**Plasmodium falciparum SERA5, Serine-repeat antigen protein 5**

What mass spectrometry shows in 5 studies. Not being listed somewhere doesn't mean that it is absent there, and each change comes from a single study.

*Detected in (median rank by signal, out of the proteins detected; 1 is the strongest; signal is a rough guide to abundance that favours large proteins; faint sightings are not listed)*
• asexual blood stage (Plasmodium falciparum with Homo sapiens) [no. 530 of 5900 (1 study)]
• cultured cells [no. 660 of 3800 (2 studies, 600 to 720)]
• ookinetes [no. 480 of 1400 (1 study)]
• gametocytes [no. 1000 of 4300 (1 study)]

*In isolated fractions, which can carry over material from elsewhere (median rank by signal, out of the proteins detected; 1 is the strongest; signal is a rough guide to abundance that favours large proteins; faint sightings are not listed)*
• gametocytes, 35-45% sucrose fraction [no. 360 of 1700 (1 study)]
• gametocytes, 45-60% sucrose fraction [no. 470 of 1700 (1 study)]

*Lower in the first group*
• asexual blood-stage Plasmodium falciparum 3D7 RBX1-HA DiCre parasites | rapamycin-induced RBX1 knockout vs DMSO, harvested at 44 h | 1.5x (n=5)